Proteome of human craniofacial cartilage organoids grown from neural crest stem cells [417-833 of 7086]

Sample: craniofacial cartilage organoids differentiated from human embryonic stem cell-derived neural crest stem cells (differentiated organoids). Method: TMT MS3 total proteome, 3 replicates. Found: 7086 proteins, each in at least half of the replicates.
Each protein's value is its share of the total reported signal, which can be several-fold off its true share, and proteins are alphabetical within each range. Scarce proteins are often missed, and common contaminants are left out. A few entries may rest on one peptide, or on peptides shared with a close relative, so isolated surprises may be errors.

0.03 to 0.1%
ABCD3 – ATP-binding cassette sub-family D member 3
ABCF2 – ATP-binding cassette sub-family F member 2
ACOT13 – Acyl-coenzyme A thioesterase 13
ACOX1 – Peroxisomal acyl-coenzyme A oxidase 1
ACTR1B – Beta-centractin
AGL – Glycogen debranching enzyme
AHCYL2 – Adenosylhomocysteinase 3
AIFM1 – Apoptosis-inducing factor 1, mitochondrial
AKR1A1 – Aldo-keto reductase family 1 member A1
ALDH18A1 – Delta-1-pyrroline-5-carboxylate synthase
ALDH1A2 – Retinal dehydrogenase 2
ALDH1A3 – Retinaldehyde dehydrogenase 3
ALDH3A2 – Aldehyde dehydrogenase family 3 member A2
ALDH4A1 – Delta-1-pyrroline-5-carboxylate dehydrogenase, mitochondrial
ALDH9A1 – 4-trimethylaminobutyraldehyde dehydrogenase
ALDOA – Fructose-bisphosphate aldolase A
ANGPTL2 – Angiopoietin-related protein 2
AP3D1 – AP-3 complex subunit delta-1
APP – Amyloid-beta precursor protein
APRT – Adenine phosphoribosyltransferase
ARCN1 – Coatomer subunit delta
ARF1 – ADP-ribosylation factor 1
ARF4 – ADP-ribosylation factor 4
ARF5 – ADP-ribosylation factor 5
ARHGAP1 – Rho GTPase-activating protein 1
ARL8B – ADP-ribosylation factor-like protein 8B
ASNS – Asparagine synthetase [glutamine-hydrolyzing]
ATIC – Bifunctional purine biosynthesis protein ATIC
ATP13A1 – Endoplasmic reticulum transmembrane helix translocase
ATP2B2 – Plasma membrane calcium-transporting ATPase 2
ATP2B4 – Plasma membrane calcium-transporting ATPase 4
ATP6V0A1 – V-type proton ATPase 116 kDa subunit a 1
ATP6V1A – V-type proton ATPase catalytic subunit A
B3GLCT – Beta-1,3-glucosyltransferase
BAZ1B – Tyrosine-protein kinase BAZ1B
BCAP29 – B-cell receptor-associated protein 29
BCAT1 – Branched-chain-amino-acid aminotransferase, cytosolic
BLVRB – Flavin reductase (NADPH)
BMP1 – Bone morphogenetic protein 1
CAMK2D – Calcium/calmodulin-dependent protein kinase type II subunit delta
CAPN2 – Calpain-2 catalytic subunit
CCT4 – T-complex protein 1 subunit delta
CD81 – CD81 antigen
CD9 – CD9 antigen
CDC42 – Cell division control protein 42 homolog
CDK11B – Cyclin-dependent kinase 11B
CDK5RAP3 – CDK5 regulatory subunit-associated protein 3
CHMP4B – Charged multivesicular body protein 4b
CKAP5 – Cytoskeleton-associated protein 5
CKB – Creatine kinase B-type
CKM – Creatine kinase M-type
CLCC1 – Chloride channel CLIC-like protein 1
CNP – 2',3'-cyclic-nucleotide 3'-phosphodiesterase
COL19A1 – Collagen alpha-1(XIX) chain
COL26A1 – Collagen alpha-1(XXVI) chain
COL8A1 – Collagen alpha-1(VIII) chain
COMT – Catechol O-methyltransferase
COPS2 – COP9 signalosome complex subunit 2
COX4I1 – Cytochrome c oxidase subunit 4 isoform 1, mitochondrial
CPT2 – Carnitine O-palmitoyltransferase 2, mitochondrial
CSDE1 – Cold shock domain-containing protein E1
CTSH – Pro-cathepsin H
CUL3 – Cullin-3
CUL4B – Cullin-4B
CYB5R1 – NADH-cytochrome b5 reductase 1
CYFIP2 – Cytoplasmic FMR1-interacting protein 2
CYTL1 – Cytokine-like protein 1
DCLK2 – Serine/threonine-protein kinase DCLK2
DCTN1 – Dynactin subunit 1
DCTN2 – Dynactin subunit 2
DCTN3 – Dynactin subunit 3
DDAH2 – Putative hydrolase DDAH2
DDX1 – ATP-dependent RNA helicase DDX1
DDX17 – Probable ATP-dependent RNA helicase DDX17
DDX19B – ATP-dependent RNA helicase DDX19B
DDX3X – ATP-dependent RNA helicase DDX3X
DIAPH1 – Protein diaphanous homolog 1
DLAT – Dihydrolipoyllysine-residue acetyltransferase component of pyruvate dehydrogenase complex, mitochondrial
DNAJA1 – DnaJ homolog subfamily A member 1
DNAJC13 – DnaJ homolog subfamily C member 13
DNM2 – Dynamin-2
DRG2 – Developmentally-regulated GTP-binding protein 2
DST – Dystonin
DSTN – Destrin
DYNC1I2 – Cytoplasmic dynein 1 intermediate chain 2
DYNC1LI1 – Cytoplasmic dynein 1 light intermediate chain 1
DYNC1LI2 – Cytoplasmic dynein 1 light intermediate chain 2
ECPAS – Proteasome adapter and scaffold protein ECM29
EEA1 – Early endosome antigen 1
EEF1D – Elongation factor 1-delta
EEF1G – Elongation factor 1-gamma
EGFL6 – Epidermal growth factor-like protein 6
EGFL7 – Epidermal growth factor-like protein 7
EHD1 – EH domain-containing protein 1
EIF2S2 – Eukaryotic translation initiation factor 2 subunit 2
EIF2S3 – Eukaryotic translation initiation factor 2 subunit 3
EIF3C – Eukaryotic translation initiation factor 3 subunit C
EIF4A3 – Eukaryotic initiation factor 4A-III
EIF4G2 – Eukaryotic translation initiation factor 4 gamma 2
EIF5 – Eukaryotic translation initiation factor 5
ENO2 – Gamma-enolase
EPB41L1 – Band 4.1-like protein 1
EPRS1 – Bifunctional glutamate/proline--tRNA ligase
ERGIC1 – Endoplasmic reticulum-Golgi intermediate compartment protein 1
ERGIC3 – Endoplasmic reticulum-Golgi intermediate compartment protein 3
ERP29 – Endoplasmic reticulum resident protein 29
ESYT2 – Extended synaptotagmin-2
EXOC8 – Exocyst complex component 8
FAF2 – FAS-associated factor 2
FAP – Prolyl endopeptidase FAP
FARSB – Phenylalanine--tRNA ligase beta subunit
FBLN2 – Fibulin-2
FH – Fumarate hydratase, mitochondrial
FKBP7 – Peptidyl-prolyl cis-trans isomerase FKBP7
FKBP9 – Peptidyl-prolyl cis-trans isomerase FKBP9
FLOT2 – Flotillin-2
FSTL1 – Follistatin-related protein 1
G6PD – Glucose-6-phosphate 1-dehydrogenase
GALM – Galactose mutarotase
GALNS – N-acetylgalactosamine-6-sulfatase
GARS1 – Glycine--tRNA ligase
GDF15 – Growth/differentiation factor 15
GLB1 – Beta-galactosidase
GLOD4 – Glyoxalase domain-containing protein 4
GNA11 – Guanine nucleotide-binding protein subunit alpha-11
GNA13 – Guanine nucleotide-binding protein subunit alpha-13
GNAS – Guanine nucleotide-binding protein G(s) subunit alpha isoforms XLas
GOLGB1 – Golgin subfamily B member 1
GOT2 – Aspartate aminotransferase, mitochondrial
GPD2 – Glycerol-3-phosphate dehydrogenase, mitochondrial
GPI – Glucose-6-phosphate isomerase
GPX8 – Probable glutathione peroxidase 8
GRHPR – Glyoxylate reductase/hydroxypyruvate reductase
GSPT1 – Eukaryotic peptide chain release factor GTP-binding subunit ERF3A
H1-0 – Histone H1.0
H2AZ2 – Histone H2A.V
H2BC12L – Histone H2B type F-S
H6PD – GDH/6PGL endoplasmic bifunctional protein
HACD3 – Very-long-chain (3R)-3-hydroxyacyl-CoA dehydratase 3
HK2 – Hexokinase-2
HNRNPD – Heterogeneous nuclear ribonucleoprotein D0
HNRNPH1 – Heterogeneous nuclear ribonucleoprotein H
HNRNPH3 – Heterogeneous nuclear ribonucleoprotein H3
HNRNPLL – Heterogeneous nuclear ribonucleoprotein L-like
HNRNPR – Heterogeneous nuclear ribonucleoprotein R
HNRNPUL1 – Heterogeneous nuclear ribonucleoprotein U-like protein 1
HSD17B10 – 3-hydroxyacyl-CoA dehydrogenase type-2
HSD17B4 – Peroxisomal multifunctional enzyme type 2
HSPE1 – 10 kDa heat shock protein, mitochondrial
HSPH1 – Heat shock protein 105 kDa
HUWE1 – E3 ubiquitin-protein ligase HUWE1
IFIT3 – Interferon-induced protein with tetratricopeptide repeats 3
IFITM3 – Interferon-induced transmembrane protein 3
IFT27 – Intraflagellar transport protein 27 homolog
IGF2BP2 – Insulin-like growth factor 2 mRNA-binding protein 2
IGFBP3 – Insulin-like growth factor-binding protein 3
IGFBP7 – Insulin-like growth factor-binding protein 7
ILVBL – 2-hydroxyacyl-CoA lyase 2
IPO5 – Importin-5
ITGB5 – Integrin beta-5
KHSRP – Far upstream element-binding protein 2
KLC1 – Kinesin light chain 1
KLHL41 – Kelch-like protein 41
KPNA3 – Importin subunit alpha-4
KYAT3 – Kynurenine--oxoglutarate transaminase 3
LAMC1 – Laminin subunit gamma-1
LASP1 – LIM and SH3 domain protein 1
LEMD2 – LEM domain-containing protein 2
LFNG – Beta-1,3-N-acetylglucosaminyltransferase lunatic fringe
LIG3 – DNA ligase 3
LIMA1 – LIM domain and actin-binding protein 1
LLGL1 – Lethal(2) giant larvae protein homolog 1
LPP – Lipoma-preferred partner
LRPAP1 – Alpha-2-macroglobulin receptor-associated protein
LSS – Lanosterol synthase
MAP1A – Microtubule-associated protein 1A
MARCKS – Myristoylated alanine-rich C-kinase substrate
MARS1 – Methionine--tRNA ligase, cytoplasmic
MESD – LRP chaperone MESD
MIA3 – Transport and Golgi organization protein 1 homolog
MMP14 – Matrix metalloproteinase-14
MOGS – Mannosyl-oligosaccharide glucosidase
MRC2 – C-type mannose receptor 2
MT1G – Metallothionein-1G
MYH7B – Myosin-7B
MYO1C – Unconventional myosin-Ic
MYO5A – Unconventional myosin-Va
MYO6 – Unconventional myosin-VI
MYO9B – Unconventional myosin-IXb
NAMPT – Nicotinamide phosphoribosyltransferase
NCSTN – Nicastrin
NDRG1 – Protein NDRG1
NEK7 – Serine/threonine-protein kinase Nek7
NEK9 – Serine/threonine-protein kinase Nek9
NOMO2 – BOS complex subunit NOMO2
NPC1 – NPC intracellular cholesterol transporter 1
NPC2 – NPC intracellular cholesterol transporter 2
NUP205 – Nuclear pore complex protein Nup205
NUP93 – Nuclear pore complex protein Nup93
OAF – Out at first protein homolog
OAT – Ornithine aminotransferase, mitochondrial
OGN – Mimecan
OLFML2B – Olfactomedin-like protein 2B
OPA1 – Dynamin-like GTPase OPA1, mitochondrial
OXCT1 – Succinyl-CoA:3-ketoacid coenzyme A transferase 1, mitochondrial
PA2G4 – Proliferation-associated protein 2G4
PABPC4 – Polyadenylate-binding protein 4
PAFAH1B1 – Platelet-activating factor acetylhydrolase IB subunit beta
PCK2 – Phosphoenolpyruvate carboxykinase [GTP], mitochondrial
PCOLCE – Procollagen C-endopeptidase enhancer 1
PDCD6IP – Programmed cell death 6-interacting protein
PDGFRL – Platelet-derived growth factor receptor-like protein
PDS5A – Sister chromatid cohesion protein PDS5 homolog A
PDS5B – Sister chromatid cohesion protein PDS5 homolog B
PEBP1 – Phosphatidylethanolamine-binding protein 1
PHB2 – Prohibitin-2
PIP4K2B – Phosphatidylinositol 5-phosphate 4-kinase type-2 beta
PITRM1 – Presequence protease, mitochondrial
PLA2G2A – Phospholipase A2, membrane associated
PLIN3 – Perilipin-3
PLOD2 – Procollagen-lysine,2-oxoglutarate 5-dioxygenase 2
POGLUT2 – Protein O-glucosyltransferase 2
PPIA – Peptidyl-prolyl cis-trans isomerase A
PPP2R1A – Serine/threonine-protein phosphatase 2A 65 kDa regulatory subunit A alpha isoform
PRDX1 – Peroxiredoxin-1
PRDX4 – Peroxiredoxin-4
PRKAG1 – 5'-AMP-activated protein kinase subunit gamma-1
PRKAR1A – cAMP-dependent protein kinase type I-alpha regulatory subunit
PRKAR2A – cAMP-dependent protein kinase type II-alpha regulatory subunit
PRKG1 – cGMP-dependent protein kinase 1
PRKRA – Interferon-inducible double-stranded RNA-dependent protein kinase activator A
PRMT1 – Protein arginine N-methyltransferase 1
PRPH – Peripherin
PRSS23 – Serine protease 23
PSMC3 – 26S proteasome regulatory subunit 6A
PSMC5 – 26S proteasome regulatory subunit 8
PTGES2 – Prostaglandin E synthase 2
PTPRZ1 – Receptor-type tyrosine-protein phosphatase zeta
PXDN – Peroxidasin homolog
QPRT – Nicotinate-nucleotide pyrophosphorylase [carboxylating]
RAB14 – Ras-related protein Rab-14
RAB21 – Ras-related protein Rab-21
RAB3GAP2 – Rab3 GTPase-activating protein non-catalytic subunit
RAB5A – Ras-related protein Rab-5A
RAB6B – Ras-related protein Rab-6B
RABEP1 – Rab GTPase-binding effector protein 1
RAC1 – Ras-related C3 botulinum toxin substrate 1
RAI14 – Ankycorbin
RAN – GTP-binding nuclear protein Ran
RARS1 – Arginine--tRNA ligase, cytoplasmic
RBBP9 – Serine hydrolase RBBP9
RBM4 – RNA-binding protein 4
RCN2 – Reticulocalbin-2
RDH11 – Retinol dehydrogenase 11
RO60 – RNA-binding protein RO60
RPL13 – Large ribosomal subunit protein eL13
RPL13A – Large ribosomal subunit protein uL13
RPL21 – Large ribosomal subunit protein eL21
RPL27A – Large ribosomal subunit protein uL15
RPL32 – Large ribosomal subunit protein eL32
RPL38 – Large ribosomal subunit protein eL38
RPL4 – Large ribosomal subunit protein uL4
RPL6 – Large ribosomal subunit protein eL6
RPL8 – Large ribosomal subunit protein uL2
RPS13 – Small ribosomal subunit protein uS15
RPS20 – Small ribosomal subunit protein uS10
RPS24 – Small ribosomal subunit protein eS24
RPS26 – Small ribosomal subunit protein eS26
RPS5 – Small ribosomal subunit protein uS7
RPS6 – Small ribosomal subunit protein eS6
RPS6KA2 – Ribosomal protein S6 kinase alpha-2
RPS7 – Small ribosomal subunit protein eS7
RPS8 – Small ribosomal subunit protein eS8
RPSA – Small ribosomal subunit protein uS2
RTCB – RNA-splicing ligase RtcB homolog
RTN3 – Reticulon-3
RTRAF – RNA transcription, translation and transport factor protein
SAMM50 – Sorting and assembly machinery component 50 homolog
SAR1A – Small COPII coat GTPase SAR1A
SART3 – Spliceosome associated factor 3, U4/U6 recycling protein
SBDS – Ribosome maturation protein SBDS
SDHA – Succinate dehydrogenase [ubiquinone] flavoprotein subunit, mitochondrial
SDHB – Succinate dehydrogenase [ubiquinone] iron-sulfur subunit, mitochondrial
SEC22B – Vesicle-trafficking protein SEC22b
SEC61A1 – Protein transport protein Sec61 subunit alpha isoform 1
SEC62 – Translocation protein SEC62
SEL1L – Protein sel-1 homolog 1
SEMA3A – Semaphorin-3A
SEPTIN11 – Septin-11
SEPTIN2 – Septin-2
SEPTIN5 – Septin-5
SEPTIN8 – Septin-8
SEPTIN9 – Septin-9
SFXN3 – Sideroflexin-3
SLC25A12 – Electrogenic aspartate/glutamate antiporter SLC25A12, mitochondrial
SLC25A6 – ADP/ATP translocase 3
SLC3A2 – Amino acid transporter heavy chain SLC3A2
SLK – STE20-like serine/threonine-protein kinase
SMARCA1 – SWI/SNF-related matrix-associated actin-dependent regulator of chromatin subfamily A member 1
SMC3 – Structural maintenance of chromosomes protein 3
SMCHD1 – Structural maintenance of chromosomes flexible hinge domain-containing protein 1
SND1 – Staphylococcal nuclease domain-containing protein 1
SNTB1 – Beta-1-syntrophin
SNX1 – Sorting nexin-1
SNX6 – Sorting nexin-6
SPARC – SPARC
SPON1 – Spondin-1
SQOR – Sulfide:quinone oxidoreductase, mitochondrial
SRPRB – Signal recognition particle receptor subunit beta
ST13 – Hsc70-interacting protein
STAT1 – Signal transducer and activator of transcription 1-alpha/beta
STOM – Stomatin
SUGP2 – SURP and G-patch domain-containing protein 2
SYNCRIP – Heterogeneous nuclear ribonucleoprotein Q
TCP1 – T-complex protein 1 subunit alpha
TFRC – Transferrin receptor protein 1
TIMM44 – Mitochondrial import inner membrane translocase subunit TIM44
TLL2 – Tolloid-like protein 2
TMED1 – Transmembrane emp24 domain-containing protein 1
TMED4 – Transmembrane emp24 domain-containing protein 4
TMED9 – Transmembrane emp24 domain-containing protein 9
TMEM263 – Transmembrane protein 263
TP53BP1 – TP53-binding protein 1
TPI1 – Triosephosphate isomerase
TPT1 – Translationally-controlled tumor protein
TRMT10C – tRNA methyltransferase 10 homolog C
TUBB1 – Tubulin beta-1 chain
UBE4A – Ubiquitin conjugation factor E4 A
UCHL1 – Ubiquitin carboxyl-terminal hydrolase isozyme L1
UFL1 – E3 UFM1-protein ligase 1
UPF1 – Regulator of nonsense transcripts 1
UQCRC2 – Cytochrome b-c1 complex subunit 2, mitochondrial
UQCRFS1 – Cytochrome b-c1 complex subunit Rieske, mitochondrial
USO1 – General vesicular transport factor p115
USP11 – Ubiquitin carboxyl-terminal hydrolase 11
USP7 – Ubiquitin carboxyl-terminal hydrolase 7
UXS1 – UDP-glucuronic acid decarboxylase 1
VAPA – Vesicle-associated membrane protein-associated protein A
VDAC3 – Non-selective voltage-gated ion channel VDAC3
VPS29 – Vacuolar protein sorting-associated protein 29
WASHC5 – WASH complex subunit 5
WNT5A – Protein Wnt-5a
XPO1 – Exportin-1
XPO7 – Exportin-7
YWHAZ – 14-3-3 protein zeta/delta
ZMPSTE24 – CAAX prenyl protease 1 homolog

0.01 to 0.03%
ABCF1 – ATP-binding cassette sub-family F member 1
ACAT1 – Acetyl-CoA acetyltransferase, mitochondrial
ACSL4 – Long-chain-fatty-acid--CoA ligase 4
ACTN1 – Alpha-actinin-1
AGPS – Alkyldihydroxyacetonephosphate synthase, peroxisomal
AK1 – Adenylate kinase isoenzyme 1
ALDH5A1 – Succinate-semialdehyde dehydrogenase, mitochondrial
AMPD2 – AMP deaminase 2
ANKFY1 – Rabankyrin-5
AP2A1 – AP-2 complex subunit alpha-1
ATP1A1 – Sodium/potassium-transporting ATPase subunit alpha-1
ATP5PB – ATP synthase peripheral stalk subunit b, mitochondrial
ATP6V0D1 – V-type proton ATPase subunit d 1
CNPY3 – Protein canopy homolog 3
CTSC – Dipeptidyl peptidase 1
DBT – Lipoamide acyltransferase component of branched-chain alpha-keto acid dehydrogenase complex, mitochondrial
DCUN1D5 – DCN1-like protein 5
DHX15 – ATP-dependent RNA helicase DHX15
EEFSEC – Selenocysteine-specific elongation factor
EIF2S1 – Eukaryotic translation initiation factor 2 subunit 1
FAM114A1 – Protein NOXP20
GGH – Gamma-glutamyl hydrolase
GLDC – Glycine dehydrogenase (decarboxylating), mitochondrial
GNB1 – Guanine nucleotide-binding protein G(I)/G(S)/G(T) subunit beta-1
GOLGA3 – Golgin subfamily A member 3
GPC1 – Glypican-1
GUSB – Beta-glucuronidase
GYG2 – Glycogenin-2
HMOX2 – Heme oxygenase 2
HSD17B11 – Estradiol 17-beta-dehydrogenase 11
IARS1 – Isoleucine--tRNA ligase, cytoplasmic
IARS2 – Isoleucine--tRNA ligase, mitochondrial
IDH3A – Isocitrate dehydrogenase [NAD] subunit alpha, mitochondrial
LEMD3 – Inner nuclear membrane protein Man1
LGALS3BP – Galectin-3-binding protein
LNPK – Endoplasmic reticulum junction formation protein lunapark
LTA4H – Leukotriene A-4 hydrolase
ME2 – NAD-dependent malic enzyme, mitochondrial
MFAP2 – Microfibrillar-associated protein 2
MTOR – Serine/threonine-protein kinase mTOR
MVP – Major vault protein
NAPG – Gamma-soluble NSF attachment protein
NOP56 – Nucleolar protein 56
NSDHL – Sterol-4-alpha-carboxylate 3-dehydrogenase, decarboxylating
PALLD – Palladin
PBXIP1 – Pre-B-cell leukemia transcription factor-interacting protein 1
PLGRKT – Plasminogen receptor (KT)
POGLUT1 – Protein O-glucosyltransferase 1
PRNP – Major prion protein
PSMA1 – Proteasome subunit alpha type-1
PSMD7 – 26S proteasome non-ATPase regulatory subunit 7
PTN – Pleiotrophin
RAB22A – Ras-related protein Rab-22A
RAB4B – Ras-related protein Rab-4B
RBM39 – RNA-binding protein 39
RPA1 – Replication protein A 70 kDa DNA-binding subunit
SAMHD1 – Deoxynucleoside triphosphate triphosphohydrolase SAMHD1
SKIC2 – Superkiller complex protein 2
SLC12A2 – Solute carrier family 12 member 2
SLC1A3 – Excitatory amino acid transporter 1
SLC2A1 – Solute carrier family 2, facilitated glucose transporter member 1
SMARCA4 – SWI/SNF-related matrix-associated actin-dependent regulator of chromatin subfamily A member 4
SMARCA5 – SWI/SNF-related matrix-associated actin-dependent regulator of chromatin subfamily A member 5
SMOC1 – SPARC-related modular calcium-binding protein 1
SRL – Sarcalumenin
TEX10 – Testis-expressed protein 10
TNPO1 – Transportin-1
USP5 – Ubiquitin carboxyl-terminal hydrolase 5
VAC14 – Protein VAC14 homolog
WDFY1 – WD repeat and FYVE domain-containing protein 1
YES1 – Tyrosine-protein kinase Yes